Title: gos-28 (Golgi SNAP receptor complex member 1) in Caenorhabditis elegans

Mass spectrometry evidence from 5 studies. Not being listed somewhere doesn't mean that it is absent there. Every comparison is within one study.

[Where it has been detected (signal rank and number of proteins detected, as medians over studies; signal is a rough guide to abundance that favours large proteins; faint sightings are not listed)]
• L4 larva [no. 2800 of 6000 (1 study)]
• whole organism [no. 3100 of 5200 (2 studies, 2900 to 3300)]
• young adult [no. 3200 of 5400 (1 study)]
• whole body [no. 3500 of 5300 (1 study)]
• whole animal [no. 4000 of 6000 (1 study)]

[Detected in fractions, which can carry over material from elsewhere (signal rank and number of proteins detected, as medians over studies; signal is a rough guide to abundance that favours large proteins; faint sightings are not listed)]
• L4 larva, mitochondria [no. 1200 of 5900 (1 study)]